Serum metabolites of male Swiss Webster mice colonized with a six-member defined gut community versus germ-free mice

Germ-free adult male Swiss Webster mice were colonized for four weeks with a defined community of six human gut bacteria: Bacteroides thetaiotaomicron, Clostridium sporogenes, Edwardsiella tarda, Collinsella aerofaciens, Eubacterium rectale and Parabacteroides distasonis. They were compared with germ-free mice from the same cohort. Clostridium sporogenes is known for reductive metabolism of aromatic amino acids, which turns tryptophan into indolepropionic acid and phenylalanine into phenylpropionic acid.

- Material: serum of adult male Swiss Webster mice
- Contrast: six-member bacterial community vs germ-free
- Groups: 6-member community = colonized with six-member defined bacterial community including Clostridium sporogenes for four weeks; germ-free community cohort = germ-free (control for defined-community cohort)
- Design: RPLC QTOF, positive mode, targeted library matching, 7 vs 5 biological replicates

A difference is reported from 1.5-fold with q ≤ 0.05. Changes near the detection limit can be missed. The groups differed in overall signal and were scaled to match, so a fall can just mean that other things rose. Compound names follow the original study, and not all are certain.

Of 91 compounds tested, 10 were higher and 3 lower in “6-member community” than in “germ-free community cohort”.

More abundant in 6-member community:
- Indolepropionic acid | 650×, 7/7 agree
- Hippuric acid | 20×, 7/7 agree
- Adenosine | 16×, 7/7 agree
- Indoleacrylic acid | 8.6×, 7/7 agree
- Cinnamoylglycine | 6.3×, 7/7 agree
- Phenylacetylglycine | 1.8×, 7/7 agree
- MG 14:0 | 1.8×, 7/7 agree
- 3-Methylhistamine | 1.7×, 7/7 agree
- N-Butyrylglycine | 1.7×, 6/7 agree
- Glycerophosphocholine | 1.6×, 7/7 agree

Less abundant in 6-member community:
- Lumichrome | 1.7×, 7/7 agree
- Kynurenic acid | 1.7×, 7/7 agree
- 5-Hydroxytryptophan | 1.7×, 7/7 agree

The largest rise is in indolepropionic acid, with indoleacrylic acid, an intermediate of the same reductive tryptophan pathway, also up, which fits the known metabolism of Clostridium sporogenes. Hippuric acid, cinnamoylglycine and phenylacetylglycine are glycine conjugates that the host makes from microbially derived aromatic acids. The very large fold for indolepropionic acid reflects near-baseline signal in germ-free serum.